**Felis catus Glycylpeptide N-tetradecanoyltransferase (NMT1)**

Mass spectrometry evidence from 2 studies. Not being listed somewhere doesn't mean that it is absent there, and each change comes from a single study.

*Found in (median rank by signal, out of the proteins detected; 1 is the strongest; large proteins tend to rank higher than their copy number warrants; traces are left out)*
- skeletal muscle — rank 670 of 2100 (1 study)
- connective tissue — rank 870 of 1800 (1 study)
- renal cortex — rank 1600 of 2600 (1 study)